Caenorhabditis elegans dpf-3 Dipeptidyl Peptidase Four (IV) family

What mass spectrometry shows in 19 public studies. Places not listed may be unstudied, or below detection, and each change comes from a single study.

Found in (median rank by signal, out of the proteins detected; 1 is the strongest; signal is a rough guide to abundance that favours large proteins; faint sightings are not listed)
* dauer larva | rank 960 of 3100 (1 study)
* young adult | rank 1300 of 5200 (2 studies, 1000 to 1500)
* whole animal | rank 1200 of 4700 (4 studies, 1000 to 2000)
* embryo | rank 890 of 1900 (1 study)
* whole organism | rank 1600 of 4500 (5 studies, 1300 to 2300)
* larva | rank 1400 of 3300 (1 study)
* whole body | rank 2300 of 5100 (5 studies, 950 to 2300)

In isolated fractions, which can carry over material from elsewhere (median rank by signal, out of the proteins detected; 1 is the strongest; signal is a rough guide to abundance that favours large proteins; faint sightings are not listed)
* whole-animal lysate, soluble fraction | rank 690 of 4000 (1 study)
* whole-animal lysate, insoluble fraction | rank 630 of 2700 (1 study)

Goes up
* whole adult C. elegans worms; day 5 vs day 1 of adulthood, wild type: 2.2x (n=4)

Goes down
* whole daf-2(e1370) mutant Caenorhabditis elegans larvae; L3 larvae (exiting dauer) vs dauer larvae: 2.7x (n=3)
* insoluble fraction of lysate from non-synchronized hsp-17 deletion Caenorhabditis elegans heated at 37 °C; added Hsp16.2 vs no added chaperone: 2.3x (n=4)

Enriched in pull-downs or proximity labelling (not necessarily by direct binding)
* streptavidin pull-downs from Caenorhabditis elegans worms; UFD-3 TurboID pull-down vs no TurboID control: 19x (n=3)